== Secretome of parental, vemurafenib-sensitive human RKO colon cancer cells (rows 1–274 of 2194) ==

RKO is a human colon carcinoma cell line carrying the BRAF V600E mutation, which keeps the MAPK pathway constantly active. Vemurafenib is a drug that selectively inhibits this mutant BRAF kinase. Here the parental, drug-sensitive cells were washed free of serum and grown for 24 hours in serum-free medium without the drug. The proteins released into this conditioned medium were then collected as the secretome.

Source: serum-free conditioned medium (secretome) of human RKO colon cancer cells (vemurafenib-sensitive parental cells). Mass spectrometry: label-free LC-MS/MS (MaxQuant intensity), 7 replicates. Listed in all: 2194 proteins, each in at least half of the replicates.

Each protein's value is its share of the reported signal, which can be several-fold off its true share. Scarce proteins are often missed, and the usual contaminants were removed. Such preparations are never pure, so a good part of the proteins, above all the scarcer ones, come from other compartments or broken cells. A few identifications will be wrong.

1. SERPINE1 – Plasminogen activator inhibitor 1: 8.8%
2. ENO1 – Alpha-enolase: 3.5%
3. TIMP1 – Metalloproteinase inhibitor 1: 2.7%
4. ACTG1 – Actin, cytoplasmic 2: 1.5%
5. HSP90AA1 – Heat shock protein HSP 90-alpha: 1.5%
6. PGK1 – Phosphoglycerate kinase 1: 1.5%
7. ALDOA – Fructose-bisphosphate aldolase A: 1.4%
8. PKM – Pyruvate kinase PKM: 1.3%
9. TPI1 – Triosephosphate isomerase: 1.3%
10. HSP90AB1 – Heat shock protein HSP 90-beta: 1.1%
11. LDHB – L-lactate dehydrogenase B chain: 1%
12. HSPA5 – Endoplasmic reticulum chaperone BiP: 1%
13. LDHA – L-lactate dehydrogenase A chain: 1%
14. CLEC11A – C-type lectin domain family 11 member A: 1%
15. EEF2 – Elongation factor 2: 0.94%
16. HSPA8 – Heat shock cognate 71 kDa protein: 0.81%
17. GPI – Glucose-6-phosphate isomerase: 0.81%
18. ACTN4 – Alpha-actinin-4: 0.81%
19. EEF1A1/EEF1A1P5 – Elongation factor 1-alpha 1: 0.72%
20. PPIB – Peptidyl-prolyl cis-trans isomerase B: 0.71%
21. HSPD1 – 60 kDa heat shock protein, mitochondrial: 0.66%
22. PPIA – Peptidyl-prolyl cis-trans isomerase A: 0.64%
23. GDI2 – Rab GDP dissociation inhibitor beta: 0.63%
24. CLSTN1 – Calsyntenin-1: 0.57%
25. NPC2 – NPC intracellular cholesterol transporter 2: 0.57%
26. FLNA – Filamin-A: 0.57%
27. TFRC – Transferrin receptor protein 1: 0.55%
28. LCP1 – Plastin-2: 0.55%
29. APP – Amyloid-beta precursor protein: 0.55%
30. CTSL – Procathepsin L: 0.55%
31. PFN1 – Profilin-1: 0.54%
32. TXN – Thioredoxin: 0.54%
33. PGAM1 – Phosphoglycerate mutase 1: 0.52%
34. NME1 – Nucleoside diphosphate kinase A: 0.52%
35. NPM1 – Nucleophosmin: 0.52%
36. EIF5A/EIF5AL1 – Eukaryotic translation initiation factor 5A-1: 0.51%
37. VCP – Transitional endoplasmic reticulum ATPase: 0.51%
38. QSOX1 – Sulfhydryl oxidase 1: 0.48%
39. PDIA3 – Protein disulfide-isomerase A3: 0.48%
40. PSAP – Prosaposin: 0.48%
41. HSPA1B/HSPA1A – Heat shock 70 kDa protein 1B: 0.45%
42. HSPA4 – Heat shock 70 kDa protein 4: 0.44%
43. CALR – Calreticulin: 0.43%
44. LGALS3BP – Galectin-3-binding protein: 0.42%
45. CFL1 – Cofilin-1: 0.41%
46. GAPDH – Glyceraldehyde-3-phosphate dehydrogenase: 0.4%
47. GGH – Gamma-glutamyl hydrolase: 0.39%
48. FLNB – Filamin-B: 0.39%
49. NUCB1 – Nucleobindin-1: 0.37%
50. GOLM1 – Golgi membrane protein 1: 0.37%
51. ACTN1 – Alpha-actinin-1: 0.36%
52. GSTP1 – Glutathione S-transferase P: 0.36%
53. YWHAE – 14-3-3 protein epsilon: 0.35%
54. NCL – Nucleolin: 0.34%
55. HEXB – Beta-hexosaminidase subunit beta: 0.33%
56. AXL – Tyrosine-protein kinase receptor UFO: 0.32%
57. GSTO1 – Glutathione S-transferase omega-1: 0.32%
58. YWHAZ – 14-3-3 protein zeta/delta: 0.32%
59. CORO1C – Coronin-1C: 0.31%
60. PRDX6 – Peroxiredoxin-6: 0.31%
61. TKT – Transketolase: 0.29%
62. EIF4A1 – Eukaryotic initiation factor 4A-I: 0.29%
63. HNRNPA2B1 – Heterogeneous nuclear ribonucleoproteins A2/B1: 0.29%
64. FABP5 – Fatty acid-binding protein 5: 0.29%
65. TPP1 – Tripeptidyl-peptidase 1: 0.28%
66. CTSD – Cathepsin D: 0.28%
67. CCT8 – T-complex protein 1 subunit theta: 0.28%
68. P4HB – Protein disulfide-isomerase: 0.27%
69. UBA1 – Ubiquitin-like modifier-activating enzyme 1: 0.27%
70. PROCR – Endothelial protein C receptor: 0.26%
71. HNRNPA1/HNRNPA1L2 – Heterogeneous nuclear ribonucleoprotein A1: 0.26%
72. ACP7 – Acid phosphatase type 7: 0.26%
73. UAP1 – UDP-N-acetylhexosamine pyrophosphorylase: 0.26%
74. PRDX2 – Peroxiredoxin-2: 0.26%
75. FSCN1 – Fascin: 0.26%
76. PSMA1 – Proteasome subunit alpha type-1: 0.26%
77. PARK7 – Parkinson disease protein 7: 0.26%
78. PEBP1 – Phosphatidylethanolamine-binding protein 1: 0.25%
79. TXNRD1 – Thioredoxin reductase 1, cytoplasmic: 0.25%
80. CLTC – Clathrin heavy chain 1: 0.25%
81. MTAP – S-methyl-5'-thioadenosine phosphorylase: 0.25%
82. TALDO1 – Transaldolase: 0.25%
83. PGD – 6-phosphogluconate dehydrogenase, decarboxylating: 0.25%
84. CLIC1 – Chloride intracellular channel protein 1: 0.24%
85. PLOD3 – Multifunctional procollagen lysine hydroxylase and glycosyltransferase LH3: 0.24%
86. HEXA – Beta-hexosaminidase subunit alpha: 0.24%
87. AHCY – Adenosylhomocysteinase: 0.23%
88. EZR – Ezrin: 0.23%
89. CTSC – Dipeptidyl peptidase 1: 0.23%
90. TUBA1B – Tubulin alpha-1B chain: 0.23%
91. PNP – Purine nucleoside phosphorylase: 0.23%
92. EEF1G – Elongation factor 1-gamma: 0.23%
93. NME2/NME2P1 – Nucleoside diphosphate kinase B: 0.22%
94. PLOD1 – Procollagen-lysine,2-oxoglutarate 5-dioxygenase 1: 0.22%
95. MYH9 – Myosin-9: 0.22%
96. APLP2 – Amyloid beta precursor like protein 2: 0.22%
97. MDH2 – Malate dehydrogenase, mitochondrial: 0.22%
98. PRDX1 – Peroxiredoxin-1: 0.21%
99. CTSZ – Cathepsin Z: 0.21%
100. WDR1 – WD repeat-containing protein 1: 0.21%
101. PSMA6 – Proteasome subunit alpha type-6: 0.21%
102. SPINT1 – Kunitz-type protease inhibitor 1: 0.21%
103. RPS27A – Ubiquitin-ribosomal protein eS31 fusion protein: 0.21%
104. NEO1 – Neogenin: 0.21%
105. GNPDA1 – Glucosamine-6-phosphate deaminase 1: 0.2%
106. CCN2 – CCN family member 2: 0.2%
107. TUBB4B/TUBB4A – Tubulin beta-4B chain: 0.2%
108. FASN – Fatty acid synthase: 0.2%
109. PTPRF – Receptor-type tyrosine-protein phosphatase F: 0.2%
110. MDH1 – Malate dehydrogenase, cytoplasmic: 0.19%
111. CCN1 – CCN family member 1: 0.19%
112. PSMA7 – Proteasome subunit alpha type-7: 0.19%
113. PTMA – Prothymosin alpha: 0.19%
114. SET – Protein SET: 0.18%
115. DDB1 – DNA damage-binding protein 1: 0.18%
116. APEX1 – DNA repair nuclease/redox regulator APEX1: 0.18%
117. STIP1 – Stress-induced-phosphoprotein 1: 0.17%
118. CAND1 – Cullin-associated NEDD8-dissociated protein 1: 0.17%
119. LDLR – Low-density lipoprotein receptor: 0.17%
120. PLAU – Urokinase-type plasminogen activator: 0.17%
121. PROS1 – Vitamin K-dependent protein S: 0.17%
122. HNRNPD – Heterogeneous nuclear ribonucleoprotein D0: 0.17%
123. PA2G4 – Proliferation-associated protein 2G4: 0.17%
124. GPC1 – Glypican-1: 0.17%
125. PDIA4 – Protein disulfide-isomerase A4: 0.16%
126. LTA4H – Leukotriene A-4 hydrolase: 0.16%
127. LMAN2 – Vesicular integral-membrane protein VIP36: 0.15%
128. SOD1 – Superoxide dismutase [Cu-Zn]: 0.15%
129. CLU – Clusterin: 0.15%
130. LGMN – Legumain: 0.15%
131. ANP32B – Acidic leucine-rich nuclear phosphoprotein 32 family member B: 0.15%
132. TPM4 – Tropomyosin alpha-4 chain: 0.15%
133. DSG2 – Desmoglein-2: 0.15%
134. PTK7 – Inactive tyrosine-protein kinase 7: 0.15%
135. GLG1 – Golgi apparatus protein 1: 0.15%
136. PVR – Poliovirus receptor: 0.15%
137. MDK – Midkine: 0.15%
138. PRCP – Lysosomal Pro-X carboxypeptidase: 0.14%
139. PDCD6IP – Programmed cell death 6-interacting protein: 0.14%
140. ANP32A – Acidic leucine-rich nuclear phosphoprotein 32 family member A: 0.14%
141. CD9 – CD9 antigen: 0.14%
142. SEMA3A – Semaphorin-3A: 0.14%
143. CCT5 – T-complex protein 1 subunit epsilon: 0.14%
144. MET – Hepatocyte growth factor receptor: 0.14%
145. LAMC1 – Laminin subunit gamma-1: 0.14%
146. PSMB1 – Proteasome subunit beta type-1: 0.14%
147. PLAUR – Urokinase plasminogen activator surface receptor: 0.14%
148. H2BC13/H2BC14/H2BC15/… – Histone H2B type 1-L: 0.14%
149. GARS1 – Glycine--tRNA ligase: 0.14%
150. SDCBP – Syntenin-1: 0.14%
151. CCT3 – T-complex protein 1 subunit gamma: 0.14%
152. PSMB5 – Proteasome subunit beta type-5: 0.14%
153. FKBP4 – Peptidyl-prolyl cis-trans isomerase FKBP4: 0.13%
154. RACK1 – Small ribosomal subunit protein RACK1: 0.13%
155. PSMA4 – Proteasome subunit alpha type-4: 0.13%
156. GOT1 – Aspartate aminotransferase, cytoplasmic: 0.13%
157. GOT2 – Aspartate aminotransferase, mitochondrial: 0.13%
158. COTL1 – Coactosin-like protein: 0.13%
159. CRIM1 – Cysteine-rich motor neuron 1 protein: 0.13%
160. PSAT1 – Phosphoserine aminotransferase: 0.13%
161. PCNA – Proliferating cell nuclear antigen: 0.12%
162. DDX39B – Spliceosome RNA helicase DDX39B: 0.12%
163. CCT4 – T-complex protein 1 subunit delta: 0.12%
164. ENO2 – Gamma-enolase: 0.12%
165. ULBP2/RAET1L/RAET1G – UL16-binding protein 2: 0.12%
166. KPNB1 – Importin subunit beta-1: 0.12%
167. GSN – Gelsolin: 0.12%
168. HSPA13 – Heat shock 70 kDa protein 13: 0.12%
169. HSPG2 – Basement membrane-specific heparan sulfate proteoglycan core protein: 0.12%
170. PSMA5 – Proteasome subunit alpha type-5: 0.11%
171. PSMA2 – Proteasome subunit alpha type-2: 0.11%
172. CCT2 – T-complex protein 1 subunit beta: 0.11%
173. LAMA5 – Laminin subunit alpha-5: 0.11%
174. CALM3/CALM2/CALM1 – Calmodulin-3: 0.11%
175. RAN – GTP-binding nuclear protein Ran: 0.11%
176. TCP1 – T-complex protein 1 subunit alpha: 0.11%
177. DNASE2 – Deoxyribonuclease-2-alpha: 0.11%
178. DNAH2 – Dynein axonemal heavy chain 2: 0.11%
179. GSS – Glutathione synthetase: 0.11%
180. NPEPPS – Puromycin-sensitive aminopeptidase: 0.11%
181. ATIC – Bifunctional purine biosynthesis protein ATIC: 0.11%
182. CACYBP – Calcyclin-binding protein: 0.11%
183. GSR – Glutathione reductase, mitochondrial: 0.11%
184. CCT7 – T-complex protein 1 subunit eta: 0.11%
185. TXNDC5 – Thioredoxin domain-containing protein 5: 0.1%
186. ILF3 – Interleukin enhancer-binding factor 3: 0.1%
187. DAG1 – Dystroglycan 1: 0.1%
188. B2M – Beta-2-microglobulin: 0.1%
189. SDF4 – 45 kDa calcium-binding protein: 0.1%
190. CAP1 – Adenylyl cyclase-associated protein 1: 0.1%
191. ACTR3 – Actin-related protein 3: 0.1%
192. PSMA3 – Proteasome subunit alpha type-3: 0.1%
193. ATRN – Attractin: 0.1%
194. TARS1 – Threonine--tRNA ligase 1, cytoplasmic: 0.1%
195. HPRT1 – Hypoxanthine-guanine phosphoribosyltransferase: 0.1%
196. VCL – Vinculin: 0.099%
197. ACLY – ATP-citrate synthase: 0.098%
198. ALCAM – CD166 antigen: 0.098%
199. CALU – Calumenin: 0.097%
200. GNS – N-acetylglucosamine-6-sulfatase: 0.096%
201. LAMB1 – Laminin subunit beta-1: 0.096%
202. C1QBP – Complement component 1 Q subcomponent-binding protein, mitochondrial: 0.095%
203. NUDC – Nuclear migration protein nudC: 0.093%
204. COL6A1 – Collagen alpha-1(VI) chain: 0.092%
205. SFN – 14-3-3 protein sigma: 0.091%
206. CCT6A – T-complex protein 1 subunit zeta: 0.091%
207. RNASET2 – Ribonuclease T2: 0.091%
208. RBBP4 – Histone-binding protein RBBP4: 0.091%
209. ARHGDIA – Rho GDP-dissociation inhibitor 1: 0.091%
210. HDGF – Hepatoma-derived growth factor: 0.09%
211. EPRS1 – Bifunctional glutamate/proline--tRNA ligase: 0.09%
212. OLA1 – Obg-like ATPase 1: 0.088%
213. XRCC6 – X-ray repair cross-complementing protein 6: 0.088%
214. PSMB3 – Proteasome subunit beta type-3: 0.088%
215. TLN1 – Talin-1: 0.088%
216. SERPINB6 – Serpin B6: 0.087%
217. AKR1A1 – Aldo-keto reductase family 1 member A1: 0.087%
218. PLEC – Plectin: 0.087%
219. SND1 – Staphylococcal nuclease domain-containing protein 1: 0.087%
220. XRCC5 – X-ray repair cross-complementing protein 5: 0.087%
221. FAM3C – Protein FAM3C: 0.084%
222. H4C1 – Histone H4: 0.083%
223. HMGA1 – High mobility group protein HMG-I/HMG-Y: 0.083%
224. GALNT6 – Polypeptide N-acetylgalactosaminyltransferase 6: 0.083%
225. ANGPTL4 – Angiopoietin-related protein 4: 0.083%
226. PYGL – Glycogen phosphorylase, liver form: 0.082%
227. DLD – Dihydrolipoyl dehydrogenase, mitochondrial: 0.082%
228. ANXA2/ANXA2P2 – Annexin A2: 0.081%
229. FUCA2 – Plasma alpha-L-fucosidase: 0.081%
230. GDI1 – Rab GDP dissociation inhibitor alpha: 0.081%
231. HSPA9 – Stress-70 protein, mitochondrial: 0.08%
232. IGF2R – Cation-independent mannose-6-phosphate receptor: 0.08%
233. PSMD2 – 26S proteasome non-ATPase regulatory subunit 2: 0.079%
234. TPT1 – Translationally-controlled tumor protein: 0.078%
235. PSMB6 – Proteasome subunit beta type-6: 0.078%
236. PPP2R1A – Serine/threonine-protein phosphatase 2A 65 kDa regulatory subunit A alpha isoform: 0.077%
237. MYDGF – Myeloid-derived growth factor: 0.077%
238. YWHAG – 14-3-3 protein gamma: 0.077%
239. PSMB7 – Proteasome subunit beta type-7: 0.076%
240. GLO1 – Lactoylglutathione lyase: 0.076%
241. RPLP2 – Large ribosomal subunit protein P2: 0.076%
242. DDAH1 – N(G),N(G)-dimethylarginine dimethylaminohydrolase 1: 0.076%
243. TFPI – Tissue factor pathway inhibitor: 0.076%
244. SERPINB1 – Leukocyte elastase inhibitor: 0.076%
245. GLOD4 – Glyoxalase domain-containing protein 4: 0.075%
246. HMGB1/HMGB1P1 – High mobility group protein B1: 0.074%
247. PFAS – Phosphoribosylformylglycinamidine synthase: 0.073%
248. RNH1 – Ribonuclease inhibitor: 0.073%
249. CD81 – CD81 antigen: 0.073%
250. IGFBP6 – Insulin-like growth factor-binding protein 6: 0.073%
251. NUMA1 – Nuclear mitotic apparatus protein 1: 0.073%
252. CTSB – Cathepsin B: 0.073%
253. CBR1 – Carbonyl reductase [NADPH] 1: 0.073%
254. SPTAN1 – Spectrin alpha chain, non-erythrocytic 1: 0.072%
255. EPHA2 – Ephrin type-A receptor 2: 0.072%
256. WARS1 – Tryptophan--tRNA ligase, cytoplasmic: 0.072%
257. GAA – Lysosomal alpha-glucosidase: 0.072%
258. H2AC14/H2AC12/H2AJ/… – Histone H2A type 1-J: 0.072%
259. ILF2 – Interleukin enhancer-binding factor 2: 0.072%
260. NEU1 – Sialidase-1: 0.071%
261. LMNA – Prelamin-A/C: 0.07%
262. BLMH – Bleomycin hydrolase: 0.069%
263. EIF6 – Eukaryotic translation initiation factor 6: 0.069%
264. APEH – Acylamino-acid-releasing enzyme: 0.068%
265. NASP – Nuclear autoantigenic sperm protein: 0.068%
266. SEMA4D – Semaphorin-4D: 0.068%
267. GRN – Progranulin: 0.068%
268. ACO1 – Cytoplasmic aconitate hydratase: 0.068%
269. HARS1 – Histidine--tRNA ligase, cytoplasmic: 0.068%
270. PAM – Peptidyl-glycine alpha-amidating monooxygenase: 0.067%
271. HNRNPK – Heterogeneous nuclear ribonucleoprotein K: 0.067%
272. PRKCSH – Glucosidase 2 subunit beta: 0.067%
273. PHF21A – PHD finger protein 21A: 0.066%
274. AK1 – Adenylate kinase isoenzyme 1: 0.066%

Plasminogen activator inhibitor 1 (SERPINE1), a classically secreted protein, stands well above everything else, with TIMP1 and CLEC11A also high. Abundant cytoplasmic proteins, including glycolytic enzymes, actin and HSP90, are interspersed among them, with alpha-enolase ranking second. These proteins commonly reach conditioned medium through cell leakage or vesicles, so a place in this list does not by itself mean a protein is actively secreted. The ER chaperones HSPA5 (BiP), PPIB and calreticulin are also prominent.